**Probable phospholipid-transporting ATPase IIB (Atp9b), Mus musculus**

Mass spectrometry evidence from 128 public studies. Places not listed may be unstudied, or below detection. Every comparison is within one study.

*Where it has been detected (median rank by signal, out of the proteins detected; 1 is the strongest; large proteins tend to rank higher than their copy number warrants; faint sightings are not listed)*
  N9 microglia; rank 1700 of 6300 (1 study)
  cortical astrocytes; rank 1900 of 6500 (1 study)
  subcutaneous adipose tissue; rank 2400 of 8700 (1 study)
  NSC-34 cells; rank 2200 of 6300 (1 study)
  visceral adipose tissue; rank 2700 of 8700 (1 study)
  MH22a cells; rank 2300 of 6300 (1 study)
  Hepa 1-6 cells; rank 2800 of 7800 (1 study)
  kidney glomerulus; rank 3100 of 8800 (1 study)
  nucleus pulposus; rank 2200 of 4300 (1 study)
  adipose tissue; rank 2800 of 6500 (1 study)
  Hoxb8-derived macrophages; rank 2300 of 4300 (1 study)
  brown adipose tissue; rank 3200 of 7000 (2 studies, 2200 to 4200)
  ML-1 cells; rank 3200 of 7000 (1 study)
  lung; rank 3400 of 7900 (5 studies, 2700 to 5300)
  NIH-3T3 cells; rank 3100 of 6200 (2 studies, 2000 to 4100)
  IMG microglial cells; rank 3500 of 7700 (2 studies, 1400 to 5600)
  podocytes; rank 3400 of 7400 (1 study)
  activated CD4+ T cells; rank 2700 of 4600 (2 studies)
  intestinal epithelial cells; rank 3500 of 7300 (1 study)
  fibroblasts; rank 3700 of 7900 (1 study)
  preosteoclasts; rank 3100 of 5600 (1 study)
  liver sinusoidal endothelial cells; rank 3400 of 6500 (1 study)
  induced regulatory T cells; rank 2600 of 3800 (1 study)
  hepatocytes; rank 3600 of 7100 (2 studies, 2700 to 4400)
  lung fibroblasts; rank 3600 of 7100 (1 study)
  hippocampus; rank 3600 of 6900 (2 studies, 3400 to 3700)
  bone marrow-derived macrophages; rank 3400 of 6400 (4 studies, 2700 to 4100)
  BV-2 cells; rank 3600 of 7100 (2 studies, 1700 to 5600)
  Th2 cells; rank 3700 of 7200 (2 studies, 3600 to 3700)
  subcutaneous white adipose tissue; rank 3400 of 6100 (1 study)
  C2C12 cells; rank 3700 of 7200 (1 study)
  lymph node T cells; rank 3700 of 7000 (1 study)
  B cells; rank 3700 of 7100 (2 studies, 2900 to 4600)
  thoracic aorta; rank 4000 of 7900 (1 study)
  microglia; rank 3900 of 7400 (3 studies, 3100 to 5900)
  spinal cord macrophages; rank 4200 of 8400 (1 study)
  RAW264.7 cells; rank 3400 of 5300 (3 studies, 2400 to 3800)
  muscle stem cells; rank 3800 of 6900 (1 study)
  E0771 cells; rank 3600 of 6000 (1 study)
  glomeruli; rank 4600 of 9700 (1 study)
  bone marrow; rank 3700 of 6200 (1 study)
  liver-recruited macrophages; rank 3200 of 4600 (1 study)
  cultured microglia; rank 3900 of 7000 (1 study)
  cerebral cortex; rank 4000 of 7200 (3 studies, 3300 to 4800)
  liver; rank 4000 of 7000 (18 studies, middle half 3000 to 4300)
  pancreatic islets; rank 4400 of 8500 (2 studies, 3700 to 5200)
  pancreatic cancer cells; rank 4100 of 7100 (1 study)
  cancer-associated fibroblasts; rank 3600 of 5500 (1 study)
  activated B cells; rank 4300 of 7800 (2 studies, 3900 to 4800)
  nucleus accumbens; rank 3600 of 5400 (1 study)
  kidney; rank 4500 of 8100 (2 studies, 3200 to 5800)
  gonadal white adipocytes; rank 4400 of 7600 (1 study)
  brain; rank 4400 of 7600 (7 studies, 3300 to 6700)
  gonadal adipose tissue; rank 4000 of 6400 (1 study)
  striatum; rank 4600 of 8300 (2 studies, 4000 to 5200)
  dorsal root ganglion; rank 4400 of 7600 (2 studies, 2700 to 6200)
  splenic red pulp macrophages; rank 4100 of 6400 (1 study)
  diaphragm; rank 4000 of 6100 (1 study)
  ovary; rank 4000 of 5900 (1 study)
  kidney tubules; rank 4200 of 6600 (1 study)
  stomach; rank 4400 of 7100 (1 study)
  colon epithelium (Mus musculus with Citrobacter rodentium); rank 4200 of 6300 (1 study)
  B16-F10 cells; rank 4500 of 7400 (1 study)
  thalamus; rank 5000 of 8800 (1 study)
  forebrain; rank 4700 of 7600 (1 study)
  hippocampal neurons; rank 4600 of 7300 (2 studies, 3700 to 5400)
  colon epithelial cells; rank 4600 of 7300 (2 studies, 4500 to 4600)
  large intestine; rank 4600 of 7300 (1 study)
  CD4+ T cells; rank 4700 of 7400 (2 studies, 4500 to 4800)
  embryonic fibroblasts; rank 4800 of 7700 (7 studies, 2600 to 5700)
  peritoneal macrophages; rank 4500 of 6800 (1 study)
  sciatic nerve; rank 4700 of 7100 (2 studies, 4400 to 4900)
  hepatoma cells; rank 5200 of 8600 (1 study)
  brain endothelial cells; rank 5000 of 7200 (1 study)
  MIN6 cells; rank 5300 of 8300 (1 study)
  testis; rank 5700 of 8900 (2 studies, 4500 to 6800)
  thymus; rank 5500 of 8000 (1 study)
  colon; rank 6200 of 9400 (2 studies, 6100 to 6300)
  primary neurons; rank 6300 of 9200 (1 study)

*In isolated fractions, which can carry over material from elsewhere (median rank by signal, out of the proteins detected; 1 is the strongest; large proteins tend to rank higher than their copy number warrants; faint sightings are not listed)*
  dermal microvascular endothelial cells, extracellular vesicles; rank 840 of 3300 (1 study)
  bone marrow, membranes; rank 2000 of 8900 (1 study)

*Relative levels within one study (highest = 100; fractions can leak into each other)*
  cultured microglia 100, BV-2 cells 29, microglia 11
  fractions of 4T1 cells: 2800 g pellet 100, large extracellular vesicles 44, blebbisomes 31, small extracellular vesicles 24, down to motile vesicles 10

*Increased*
  B cells purified from lymph nodes of adult C57BL/6 mice | anti-IgM (40 h) vs naive | 1.5-fold (n=3)
  B cells purified from lymph nodes of adult C57BL/6 mice | anti-IgM + IL-4 (40 h) vs naive | 1.5-fold (n=3)
  primary CD4+ T cells from mice transduced with an empty vector | CD3/CD28 activation for 24 h vs non-stimulated, empty vector | 1.5-fold (n=4)
  EpCAM+ colonic epithelial cells sorted from distal colon of C57BL/6 mice | wild-type C. rodentium-attached cells (6 dpi) vs uninfected | 1.4-fold (n=3)
  EpCAM+ colonic epithelial cells sorted from distal colon of C57BL/6 mice | CRM12 C. rodentium-attached cells (6 dpi) vs uninfected | 1.4-fold (n=3)
  mouse EPP2 pancreatic cancer cells with doxycycline-induced Cas9 | Ctu1 knockout vs control, both with 50 nM rapamycin | 1.6-fold (n=5)
  mouse EPP2 pancreatic cancer cells with doxycycline-induced Cas9 | Elp3 knockout vs control, both with 50 nM rapamycin | 1.7-fold (n=5)
  immortalized bone-marrow-derived macrophages from mice | Pam3CSK4 priming then transfected Kdo2-lipid A vs untreated | 2.5-fold (n=3)
  liver of female Lal-/- (lysosomal acid lipase-deficient) mice | lanifibranor (30 mg/kg, 21 days) vs vehicle | 1.7-fold (n=4)
  mouse MH22a hepatoma cells | tirapazamine-resistant subline (kept in 5 µM tirapazamine) vs parental line | 1.3-fold (n=3)
  pancreatic islets of female mice | beta-cell Vps41 knockout vs floxed control | 1.9-fold (n=3)
  sorted male germ cells from mouse testis | zygotene vs leptotene spermatocytes | 2.7-fold (n=3)

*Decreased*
  sorted male germ cells from mouse testis | early pachytene vs zygotene spermatocytes | 2.6-fold (n=3)

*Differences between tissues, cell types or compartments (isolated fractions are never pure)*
  extracellular vesicles from mouse 4T1 breast cancer cells | MoVes vs large EVs | 4.9-fold lower (n=3)

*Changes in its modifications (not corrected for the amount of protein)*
  Y8 phosphotyrosine (P98195): mouse NMuMG mammary epithelial cells stably expressing the indicated construct | Fgfr2 lacking exon 18 vs full-length Fgfr2 | 1.6-fold lower (n=3)